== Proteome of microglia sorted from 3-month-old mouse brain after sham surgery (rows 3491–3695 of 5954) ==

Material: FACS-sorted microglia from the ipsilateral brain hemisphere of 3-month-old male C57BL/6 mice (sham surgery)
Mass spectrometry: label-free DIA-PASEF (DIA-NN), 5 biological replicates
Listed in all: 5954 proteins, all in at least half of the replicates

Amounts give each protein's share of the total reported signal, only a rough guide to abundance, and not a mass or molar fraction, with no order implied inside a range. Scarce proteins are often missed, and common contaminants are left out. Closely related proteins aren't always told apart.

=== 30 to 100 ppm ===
{"Symbol": "Aamp", "Accession": "J3QN89", "Protein name": "Angio-associated migratory cell protein"}
{"Symbol": "Abcb7", "Accession": "Q61102", "Protein name": "Iron-sulfur clusters transporter ABCB7, mitochondrial"}
{"Symbol": "Abcf2", "Accession": "Q99LE6", "Protein name": "ATP-binding cassette sub-family F member 2"}
{"Symbol": "Acot9", "Accession": "Q9R0X4", "Protein name": "Acyl-coenzyme A thioesterase 9, mitochondrial"}
{"Symbol": "Actr5", "Accession": "Q80US4", "Protein name": "Actin-related protein 5"}
{"Symbol": "Adpgk", "Accession": "Q8VDL4", "Protein name": "ADP-dependent glucokinase"}
{"Symbol": "Adss2", "Accession": "P46664", "Protein name": "Adenylosuccinate synthetase isozyme 2"}
{"Symbol": "Alg9", "Accession": "Q8VDI9", "Protein name": "Alpha-1,2-mannosyltransferase ALG9"}
{"Symbol": "Anapc4", "Accession": "Q91W96", "Protein name": "Anaphase-promoting complex subunit 4"}
{"Symbol": "Anks1a", "Accession": "P59672", "Protein name": "Ankyrin repeat and SAM domain-containing protein 1A"}
{"Symbol": "Anxa8", "Accession": "O35640", "Protein name": "Annexin A8"}
{"Symbol": "Arfgef1", "Accession": "G3X9K3", "Protein name": "Brefeldin A-inhibited guanine nucleotide-exchange protein 1"}
{"Symbol": "Arnt", "Accession": "P53762", "Protein name": "Aryl hydrocarbon receptor nuclear translocator"}
{"Symbol": "Atf1", "Accession": "P81269", "Protein name": "Cyclic AMP-dependent transcription factor ATF-1"}
{"Symbol": "Becn1", "Accession": "O88597", "Protein name": "Beclin-1"}
{"Symbol": "Bicra", "Accession": "F8VPZ9", "Protein name": "BRD4-interacting chromatin-remodeling complex-associated protein"}
{"Symbol": "Bicral", "Accession": "Q8CHH5", "Protein name": "BRD4-interacting chromatin-remodeling complex-associated protein-like"}
{"Symbol": "Bptf", "Accession": "A2A654", "Protein name": "Bromodomain PHD finger transcription factor"}
{"Symbol": "Brat1", "Accession": "Q8C3R1", "Protein name": "Integrator complex assembly factor BRAT1"}
{"Symbol": "Brd7", "Accession": "O88665", "Protein name": "Bromodomain-containing protein 7"}
{"Symbol": "Brms1l", "Accession": "Q3U1T3", "Protein name": "Breast cancer metastasis-suppressor 1-like protein"}
{"Symbol": "Camk2g", "Accession": "Q923T9", "Protein name": "Calcium/calmodulin-dependent protein kinase type II subunit gamma"}
{"Symbol": "Capn2", "Accession": "O08529", "Protein name": "Calpain-2 catalytic subunit"}
{"Symbol": "Cavin1", "Accession": "O54724", "Protein name": "Caveolae-associated protein 1"}
{"Symbol": "Ccdc50", "Accession": "Q810U5", "Protein name": "Coiled-coil domain-containing protein 50"}
{"Symbol": "Ccdc88b", "Accession": "Q4QRL3", "Protein name": "Coiled-coil domain-containing protein 88B"}
{"Symbol": "Ccdc9", "Accession": "Q8VC31", "Protein name": "Coiled-coil domain-containing protein 9"}
{"Symbol": "Ccs", "Accession": "Q9WU84", "Protein name": "Copper chaperone for superoxide dismutase"}
{"Symbol": "Cd47", "Accession": "Q61735", "Protein name": "Leukocyte surface antigen CD47"}
{"Symbol": "Cdk6", "Accession": "Q64261", "Protein name": "Cyclin-dependent kinase 6"}
{"Symbol": "Cdk9", "Accession": "Q99J95", "Protein name": "Cyclin-dependent kinase 9"}
{"Symbol": "Ciao1", "Accession": "Q99KN2", "Protein name": "Probable cytosolic iron-sulfur protein assembly protein CIAO1"}
{"Symbol": "Cradd", "Accession": "O88843", "Protein name": "Death domain-containing protein CRADD"}
{"Symbol": "Cryzl2", "Accession": "Q3UNZ8", "Protein name": "Quinone oxidoreductase-like protein 2"}
{"Symbol": "Csnk1e", "Accession": "Q9JMK2", "Protein name": "Casein kinase I isoform epsilon"}
{"Symbol": "Cul1", "Accession": "Q9WTX6", "Protein name": "Cullin-1"}
{"Symbol": "Cutc", "Accession": "Q9D8X1", "Protein name": "Copper homeostasis protein cutC homolog"}
{"Symbol": "Dcp1a", "Accession": "Q91YD3", "Protein name": "mRNA-decapping enzyme 1A"}
{"Symbol": "Dcun1d5", "Accession": "Q9CXV9", "Protein name": "DCN1-like protein 5"}
{"Symbol": "Dera", "Accession": "Q91YP3", "Protein name": "Deoxyribose-phosphate aldolase"}
{"Symbol": "Dnajb2", "Accession": "Q9QYI5", "Protein name": "DnaJ homolog subfamily B member 2"}
{"Symbol": "Dpp9", "Accession": "Q8BVG4", "Protein name": "Dipeptidyl peptidase 9"}
{"Symbol": "Dtnbp1", "Accession": "Q91WZ8", "Protein name": "Dysbindin"}
{"Symbol": "Dtx3l", "Accession": "Q3UIR3", "Protein name": "E3 ubiquitin-protein ligase DTX3L"}
{"Symbol": "Eeig2", "Accession": "Q8BQS4", "Protein name": "EEIG family member 2"}
{"Symbol": "Ehd1", "Accession": "Q9WVK4", "Protein name": "EH domain-containing protein 1"}
{"Symbol": "Elac2", "Accession": "Q80Y81", "Protein name": "Zinc phosphodiesterase ELAC protein 2"}
{"Symbol": "Ep400", "Accession": "Q8CHI8", "Protein name": "E1A-binding protein p400"}
{"Symbol": "Erbin", "Accession": "Q80TH2", "Protein name": "Erbin"}
{"Symbol": "Esyt2", "Accession": "Q3TZZ7", "Protein name": "Extended synaptotagmin-2"}
{"Symbol": "Exoc4", "Accession": "O35382", "Protein name": "Exocyst complex component 4"}
{"Symbol": "Exoc5", "Accession": "Q3TPX4", "Protein name": "Exocyst complex component 5"}
{"Symbol": "Fam162a", "Accession": "Q9D6U8", "Protein name": "Protein FAM162A"}
{"Symbol": "Fam3a", "Accession": "Q9D8T0", "Protein name": "Protein FAM3A"}
{"Symbol": "Fcgrt", "Accession": "Q61559", "Protein name": "IgG receptor FcRn large subunit p51"}
{"Symbol": "Fchsd2", "Accession": "Q3USJ8", "Protein name": "F-BAR and double SH3 domains protein 2"}
{"Symbol": "Fdps", "Accession": "Q920E5", "Protein name": "Farnesyl pyrophosphate synthase"}
{"Symbol": "Flot2", "Accession": "Q60634", "Protein name": "Flotillin-2"}
{"Symbol": "Foxk2", "Accession": "Q3UCQ1", "Protein name": "Forkhead box protein K2"}
{"Symbol": "Frg1", "Accession": "P97376", "Protein name": "Protein FRG1"}
{"Symbol": "Fv4", "Accession": "P11370", "Protein name": "Retrovirus-related Env polyprotein from Fv-4 locus"}
{"Symbol": "Gab1", "Accession": "Q9QYY0", "Protein name": "GRB2-associated-binding protein 1"}
{"Symbol": "Gabpb2", "Accession": "P81069", "Protein name": "GA-binding protein subunit beta-2"}
{"Symbol": "Gap43", "Accession": "P06837", "Protein name": "Neuromodulin"}
{"Symbol": "Gart", "Accession": "Q64737", "Protein name": "Trifunctional purine biosynthetic protein adenosine-3"}
{"Symbol": "Gbe1", "Accession": "Q9D6Y9", "Protein name": "1,4-alpha-glucan-branching enzyme"}
{"Symbol": "Gk", "Accession": "Q64516", "Protein name": "Glycerol kinase"}
{"Symbol": "Gmds", "Accession": "Q8K0C9", "Protein name": "GDP-mannose 4,6 dehydratase"}
{"Symbol": "Gnl3", "Accession": "Q8CI11", "Protein name": "Guanine nucleotide-binding protein-like 3"}
{"Symbol": "Golph3l", "Accession": "Q8R088", "Protein name": "Golgi phosphoprotein 3-like"}
{"Symbol": "Gopc", "Accession": "Q8BH60", "Protein name": "Golgi-associated PDZ and coiled-coil motif-containing protein"}
{"Symbol": "Gpr107", "Accession": "Q8BUV8", "Protein name": "Protein GPR107"}
{"Symbol": "Grhpr", "Accession": "Q91Z53", "Protein name": "Glyoxylate reductase/hydroxypyruvate reductase"}
{"Symbol": "Gtf2e1", "Accession": "Q9D0D5", "Protein name": "General transcription factor IIE subunit 1"}
{"Symbol": "H2-K1", "Accession": "P01901", "Protein name": "H-2 class I histocompatibility antigen, K-B alpha chain"}
{"Symbol": "Htatip2", "Accession": "Q9Z2G9", "Protein name": "Protein HTATIP2"}
{"Symbol": "Ids", "Accession": "Q08890", "Protein name": "Iduronate 2-sulfatase"}
{"Symbol": "Ino80c", "Accession": "Q8BHA0", "Protein name": "INO80 complex subunit C"}
{"Symbol": "Iqsec2", "Accession": "Q5DU25", "Protein name": "IQ motif and SEC7 domain-containing protein 2"}
{"Symbol": "Itfg1", "Accession": "Q99KW9", "Protein name": "T-cell immunomodulatory protein"}
{"Symbol": "L3mbtl3", "Accession": "Q8BLB7", "Protein name": "Lethal(3)malignant brain tumor-like protein 3"}
{"Symbol": "Madd", "Accession": "Q80U28", "Protein name": "MAP kinase-activating death domain protein"}
{"Symbol": "Man1b1", "Accession": "A2AJ15", "Protein name": "Endoplasmic reticulum mannosyl-oligosaccharide 1,2-alpha-mannosidase"}
{"Symbol": "Map1a", "Accession": "Q9QYR6", "Protein name": "Microtubule-associated protein 1A"}
{"Symbol": "Map4k4", "Accession": "P97820", "Protein name": "Mitogen-activated protein kinase kinase kinase kinase 4"}
{"Symbol": "Mblac2", "Accession": "Q8BL86", "Protein name": "Acyl-coenzyme A thioesterase MBLAC2"}
{"Symbol": "Med20", "Accession": "Q9R0X0", "Protein name": "Mediator of RNA polymerase II transcription subunit 20"}
{"Symbol": "Med29", "Accession": "Q9DB91", "Protein name": "Mediator of RNA polymerase II transcription subunit 29"}
{"Symbol": "Mef2d", "Accession": "Q63943", "Protein name": "Myocyte-specific enhancer factor 2D"}
{"Symbol": "Mettl14", "Accession": "Q3UIK4", "Protein name": "N(6)-adenosine-methyltransferase non-catalytic subunit METTL14"}
{"Symbol": "Mical1", "Accession": "Q8VDP3", "Protein name": "[F-actin]-monooxygenase MICAL1"}
{"Symbol": "Mllt1", "Accession": "Q9ERL0", "Protein name": "Btk-PH-domain binding protein"}
{"Symbol": "Mpdu1", "Accession": "Q9R0Q9", "Protein name": "Mannose-P-dolichol utilization defect 1 protein"}
{"Symbol": "Mphosph6", "Accession": "Q9D1Q1", "Protein name": "M-phase phosphoprotein 6"}
{"Symbol": "Mrpl28", "Accession": "Q9D1B9", "Protein name": "Large ribosomal subunit protein bL28m"}
{"Symbol": "Mrpl43", "Accession": "Q99N89", "Protein name": "Large ribosomal subunit protein mL43"}
{"Symbol": "Mrpl49", "Accession": "Q9CQ40", "Protein name": "Large ribosomal subunit protein mL49"}
{"Symbol": "Mtfp1", "Accession": "Q9CRB8", "Protein name": "Mitochondrial fission process protein 1"}
{"Symbol": "Mycbp2", "Accession": "Q7TPH6", "Protein name": "E3 ubiquitin-protein ligase MYCBP2"}
{"Symbol": "Myo9b", "Accession": "Q9QY06", "Protein name": "Unconventional myosin-IXb"}
{"Symbol": "Napb", "Accession": "P28663", "Protein name": "Beta-soluble NSF attachment protein"}
{"Symbol": "Nbn", "Accession": "Q9R207", "Protein name": "Nibrin"}
{"Symbol": "Ndufaf3", "Accession": "Q9JKL4", "Protein name": "NADH dehydrogenase [ubiquinone] 1 alpha subcomplex assembly factor 3"}
{"Symbol": "Necap1", "Accession": "Q9CR95", "Protein name": "Adaptin ear-binding coat-associated protein 1"}
{"Symbol": "Neu1", "Accession": "O35657", "Protein name": "Sialidase-1"}
{"Symbol": "Nt5c3a", "Accession": "Q9D020", "Protein name": "Cytosolic 5'-nucleotidase 3A"}
{"Symbol": "Nub1", "Accession": "P54729", "Protein name": "NEDD8 ultimate buster 1"}
{"Symbol": "Nudt14", "Accession": "Q9D142", "Protein name": "Uridine diphosphate glucose pyrophosphatase NUDT14"}
{"Symbol": "Ogfrl1", "Accession": "Q8VE52", "Protein name": "Opioid growth factor receptor-like protein 1"}
{"Symbol": "P3h2", "Accession": "Q8CG71", "Protein name": "Prolyl 3-hydroxylase 2"}
{"Symbol": "Pde2a", "Accession": "Q922S4", "Protein name": "cGMP-dependent 3',5'-cyclic phosphodiesterase"}
{"Symbol": "Pde6d", "Accession": "O55057", "Protein name": "Retinal rod rhodopsin-sensitive cGMP 3',5'-cyclic phosphodiesterase subunit delta"}
{"Symbol": "Pfkm", "Accession": "P47857", "Protein name": "ATP-dependent 6-phosphofructokinase, muscle type"}
{"Symbol": "Pias1", "Accession": "O88907", "Protein name": "E3 SUMO-protein ligase PIAS1"}
{"Symbol": "Plcb2", "Accession": "A3KGF7", "Protein name": "1-phosphatidylinositol 4,5-bisphosphate phosphodiesterase beta-2"}
{"Symbol": "Plcl2", "Accession": "Q8K394", "Protein name": "Inactive phospholipase C-like protein 2"}
{"Symbol": "Plekha2", "Accession": "Q9ERS5", "Protein name": "Pleckstrin homology domain-containing family A member 2"}
{"Symbol": "Plxdc2", "Accession": "Q9DC11", "Protein name": "Plexin domain-containing protein 2"}
{"Symbol": "Pofut2", "Accession": "Q8VHI3", "Protein name": "GDP-fucose protein O-fucosyltransferase 2"}
{"Symbol": "Pom121", "Accession": "Q8K3Z9", "Protein name": "Nuclear envelope pore membrane protein POM 121"}
{"Symbol": "Ppp1r9a", "Accession": "H3BJD6", "Protein name": "Neurabin-1"}
{"Symbol": "Ppp2r5a", "Accession": "Q6PD03", "Protein name": "Serine/threonine-protein phosphatase 2A 56 kDa regulatory subunit alpha isoform"}
{"Symbol": "Praf2", "Accession": "Q9JIG8", "Protein name": "PRA1 family protein 2"}
{"Symbol": "Prdm2", "Accession": "A2A7B5", "Protein name": "PR domain zinc finger protein 2"}
{"Symbol": "Prps1", "Accession": "Q9D7G0", "Protein name": "Ribose-phosphate pyrophosphokinase 1"}
{"Symbol": "Pten", "Accession": "O08586", "Protein name": "Phosphatidylinositol 3,4,5-trisphosphate 3-phosphatase and dual-specificity protein phosphatase PTEN"}
{"Symbol": "Ptpra", "Accession": "P18052", "Protein name": "Receptor-type tyrosine-protein phosphatase alpha"}
{"Symbol": "Ptrh2", "Accession": "Q8R2Y8", "Protein name": "Peptidyl-tRNA hydrolase 2, mitochondrial"}
{"Symbol": "Q8C5K5", "Accession": "Q8C5K5", "Protein name": "Uncharacterized protein CXorf38 homolog"}
{"Symbol": "Q8K039", "Accession": "Q8K039", "Protein name": "Uncharacterized protein KIAA1143 homolog"}
{"Symbol": "Q922M7", "Accession": "Q922M7", "Protein name": "Ashwin"}
{"Symbol": "Rab43", "Accession": "Q8CG50", "Protein name": "Ras-related protein Rab-43"}
{"Symbol": "Rabgap1", "Accession": "A2AWA9", "Protein name": "Rab GTPase-activating protein 1"}
{"Symbol": "Rasal3", "Accession": "Q8C2K5", "Protein name": "RAS protein activator like-3"}
{"Symbol": "Rbsn", "Accession": "Q80Y56", "Protein name": "Rabenosyn-5"}
{"Symbol": "Reep3", "Accession": "Q99KK1", "Protein name": "Receptor expression-enhancing protein 3"}
{"Symbol": "Rfc3", "Accession": "Q8R323", "Protein name": "Replication factor C subunit 3"}
{"Symbol": "Rfc4", "Accession": "Q99J62", "Protein name": "Replication factor C subunit 4"}
{"Symbol": "Rfx1", "Accession": "P48377", "Protein name": "MHC class II regulatory factor RFX1"}
{"Symbol": "Rigi", "Accession": "Q6Q899", "Protein name": "Antiviral innate immune response receptor RIG-I"}
{"Symbol": "Ring1", "Accession": "O35730", "Protein name": "E3 ubiquitin-protein ligase RING1"}
{"Symbol": "Rmnd1", "Accession": "Q8CI78", "Protein name": "Required for meiotic nuclear division protein 1 homolog"}
{"Symbol": "Rnaseh2a", "Accession": "Q9CWY8", "Protein name": "Ribonuclease H2 subunit A"}
{"Symbol": "Rpa3", "Accession": "Q9CQ71", "Protein name": "Replication protein A 14 kDa subunit"}
{"Symbol": "Rpl36", "Accession": "P47964", "Protein name": "Large ribosomal subunit protein eL36"}
{"Symbol": "Rps26", "Accession": "P62855", "Protein name": "Small ribosomal subunit protein eS26"}
{"Symbol": "Rptor", "Accession": "Q8K4Q0", "Protein name": "Regulatory-associated protein of mTOR"}
{"Symbol": "S100a4", "Accession": "P07091", "Protein name": "Protein S100-A4"}
{"Symbol": "Sap30l", "Accession": "Q5SQF8", "Protein name": "Histone deacetylase complex subunit SAP30L"}
{"Symbol": "Saraf", "Accession": "Q8R3Q0", "Protein name": "Store-operated calcium entry-associated regulatory factor"}
{"Symbol": "Scyl1", "Accession": "Q9EQC5", "Protein name": "N-terminal kinase-like protein"}
{"Symbol": "Sec11c", "Accession": "Q9D8V7", "Protein name": "Signal peptidase complex catalytic subunit SEC11C"}
{"Symbol": "Sec24b", "Accession": "Q80ZX0", "Protein name": "SEC24 homolog B, COPII coat complex component"}
{"Symbol": "Serpinb2", "Accession": "P12388", "Protein name": "Plasminogen activator inhibitor 2, macrophage"}
{"Symbol": "Setd2", "Accession": "E9Q5F9", "Protein name": "Histone-lysine N-methyltransferase SETD2"}
{"Symbol": "Setd3", "Accession": "Q91WC0", "Protein name": "Actin-histidine N-methyltransferase"}
{"Symbol": "Sin3b", "Accession": "Q62141", "Protein name": "Paired amphipathic helix protein Sin3b"}
{"Symbol": "Slc4a2", "Accession": "P13808", "Protein name": "Anion exchange protein 2"}
{"Symbol": "Smarcal1", "Accession": "Q8BJL0", "Protein name": "SWI/SNF-related matrix-associated actin-dependent regulator of chromatin subfamily A-like protein 1"}
{"Symbol": "Smpd4", "Accession": "Q6ZPR5", "Protein name": "Sphingomyelin phosphodiesterase 4"}
{"Symbol": "Spin1", "Accession": "Q61142", "Protein name": "Spindlin-1"}
{"Symbol": "Spock2", "Accession": "Q9ER58", "Protein name": "Testican-2"}
{"Symbol": "Spryd4", "Accession": "Q91WK1", "Protein name": "SPRY domain-containing protein 4"}
{"Symbol": "Sptlc1", "Accession": "O35704", "Protein name": "Serine palmitoyltransferase 1"}
{"Symbol": "Spty2d1", "Accession": "Q68FG3", "Protein name": "Protein SPT2 homolog"}
{"Symbol": "St3gal5", "Accession": "O88829", "Protein name": "Lactosylceramide alpha-2,3-sialyltransferase"}
{"Symbol": "St6galnac4", "Accession": "Q9R2B6", "Protein name": "Alpha-N-acetyl-neuraminyl-2,3-beta-galactosyl-1,3-N-acetyl-galactosaminide alpha-2,6-sialyltransferase"}
{"Symbol": "Stard9", "Accession": "Q80TF6", "Protein name": "StAR-related lipid transfer protein 9"}
{"Symbol": "Stk11ip", "Accession": "Q3TAA7", "Protein name": "Serine/threonine-protein kinase 11-interacting protein"}
{"Symbol": "Stub1", "Accession": "Q9WUD1", "Protein name": "E3 ubiquitin-protein ligase CHIP"}
{"Symbol": "Sun1", "Accession": "Q9D666", "Protein name": "SUN domain-containing protein 1"}
{"Symbol": "Tada1", "Accession": "Q99LM9", "Protein name": "Transcriptional adapter 1"}
{"Symbol": "Taf6", "Accession": "Q62311", "Protein name": "Transcription initiation factor TFIID subunit 6"}
{"Symbol": "Taok3", "Accession": "Q8BYC6", "Protein name": "Serine/threonine-protein kinase TAO3"}
{"Symbol": "Tbc1d9b", "Accession": "Q5SVR0", "Protein name": "TBC1 domain family member 9B"}
{"Symbol": "Tgoln1", "Accession": "Q62313", "Protein name": "Trans-Golgi network integral membrane protein 1"}
{"Symbol": "Tha1", "Accession": "Q6XPS7", "Protein name": "L-threonine aldolase"}
{"Symbol": "Tifab", "Accession": "Q8JZM6", "Protein name": "TRAF-interacting protein with FHA domain-containing protein B"}
{"Symbol": "Tlr13", "Accession": "Q6R5N8", "Protein name": "Toll-like receptor 13"}
{"Symbol": "Tnr", "Accession": "Q8BYI9", "Protein name": "Tenascin-R"}
{"Symbol": "Tor4a", "Accession": "Q8BH02", "Protein name": "Torsin-4A"}
{"Symbol": "Trappc13", "Accession": "Q3TIR1", "Protein name": "Trafficking protein particle complex subunit 13"}
{"Symbol": "Trim3", "Accession": "Q9R1R2", "Protein name": "Tripartite motif-containing protein 3"}
{"Symbol": "Trmt10c", "Accession": "Q3UFY8", "Protein name": "tRNA methyltransferase 10 homolog C"}
{"Symbol": "Trp53i11", "Accession": "Q4QQM4", "Protein name": "Tumor protein p53-inducible protein 11"}
{"Symbol": "Ttr", "Accession": "P07309", "Protein name": "Transthyretin"}
{"Symbol": "Uba6", "Accession": "Q8C7R4", "Protein name": "Ubiquitin-like modifier-activating enzyme 6"}
{"Symbol": "Ube3a", "Accession": "O08759", "Protein name": "Ubiquitin-protein ligase E3A"}
{"Symbol": "Ube4b", "Accession": "Q9ES00", "Protein name": "Ubiquitin conjugation factor E4 B"}
{"Symbol": "Utp3", "Accession": "Q9JI13", "Protein name": "Something about silencing protein 10"}
{"Symbol": "Vamp7", "Accession": "P70280", "Protein name": "Vesicle-associated membrane protein 7"}
{"Symbol": "Vps26c", "Accession": "O35075", "Protein name": "Vacuolar protein sorting-associated protein 26C"}
{"Symbol": "Vps39", "Accession": "Q8R5L3", "Protein name": "Vam6/Vps39-like protein"}
{"Symbol": "Wbp4", "Accession": "Q61048", "Protein name": "WW domain-binding protein 4"}
{"Symbol": "Wdr37", "Accession": "Q8CBE3", "Protein name": "WD repeat-containing protein 37"}
{"Symbol": "Wnk2", "Accession": "Q3UH66", "Protein name": "Serine/threonine-protein kinase WNK2"}
{"Symbol": "Xylb", "Accession": "Q3TNA1", "Protein name": "Xylulose kinase"}
{"Symbol": "Ybx3", "Accession": "Q9JKB3", "Protein name": "Y-box-binding protein 3"}
{"Symbol": "Yju2", "Accession": "Q9D6J3", "Protein name": "Splicing factor YJU2"}
{"Symbol": "Ythdf1", "Accession": "P59326", "Protein name": "YTH domain-containing family protein 1"}
{"Symbol": "Zc3hc1", "Accession": "Q80YV2", "Protein name": "Zinc finger C3HC-type protein 1"}
{"Symbol": "Zmym2", "Accession": "Q9CU65", "Protein name": "Zinc finger MYM-type protein 2"}
{"Symbol": "Znf592", "Accession": "Q8BHZ4", "Protein name": "Zinc finger protein 592"}
{"Symbol": "Znf668", "Accession": "Q8K2R5", "Protein name": "Zinc finger protein 668"}
{"Symbol": "Znf768", "Accession": "Q8R0T2", "Protein name": "Zinc finger protein 768"}